Trypanosoma brucei Protein arginine N-methyltransferase 1 catalytic subunit (Tb927.1.4690)

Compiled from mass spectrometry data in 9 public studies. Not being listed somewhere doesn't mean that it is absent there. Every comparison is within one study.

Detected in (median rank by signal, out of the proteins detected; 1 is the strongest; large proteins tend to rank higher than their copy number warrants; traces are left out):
- cultured cells [no. 930 of 3500 (7 studies, 490 to 1700)]
- bloodstream form [no. 1300 of 3900 (1 study)]
- bloodstream-form parasites (Trypanosoma brucei brucei with Mus musculus) [no. 1700 of 5300 (1 study)]